Oryza sativa Os01g0962600 – 40S ribosomal protein S10

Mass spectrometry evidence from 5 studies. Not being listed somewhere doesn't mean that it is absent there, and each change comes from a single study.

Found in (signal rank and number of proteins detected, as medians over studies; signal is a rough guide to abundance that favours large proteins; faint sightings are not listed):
  cultured cells; #700 of 1900 (1 study)
  leaf; #1500 of 7500 (3 studies, 560 to 1700)
  seedling; #2200 of 4200 (1 study)

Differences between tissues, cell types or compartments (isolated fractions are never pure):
  seed vs leaf — Oryza sativa — 18-fold higher (n=3)